== gdap2, Ganglioside-induced differentiation-associated protein 2, Danio rerio [Q66HX8] ==

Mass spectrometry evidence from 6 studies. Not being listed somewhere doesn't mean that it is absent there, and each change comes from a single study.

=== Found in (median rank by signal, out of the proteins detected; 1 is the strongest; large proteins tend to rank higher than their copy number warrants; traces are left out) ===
- PAC2 cells — rank 760 of 6400 (1 study)
- retina — rank 400 of 1300 (1 study)
- embryo — rank 1600 of 7700 (1 study)
- larval trunk — rank 2800 of 5700 (1 study)
- liver — rank 2800 of 5200 (1 study)

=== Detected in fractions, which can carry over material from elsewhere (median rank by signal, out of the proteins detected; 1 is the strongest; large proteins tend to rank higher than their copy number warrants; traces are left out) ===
- lens, cortex — rank 320 of 1600 (1 study)